## Neurospora crassa mia-40 – Mitochondrial intermembrane space import and assembly protein 40 [Q7S3S2]

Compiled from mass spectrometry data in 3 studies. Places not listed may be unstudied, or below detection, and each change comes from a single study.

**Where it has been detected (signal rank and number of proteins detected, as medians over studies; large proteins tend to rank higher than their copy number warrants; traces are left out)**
* cultured cells; rank 1200 of 3200 (2 studies, 1100 to 1200)
* conidia; rank 1800 of 3600 (1 study)
* mycelium; rank 2400 of 3600 (1 study)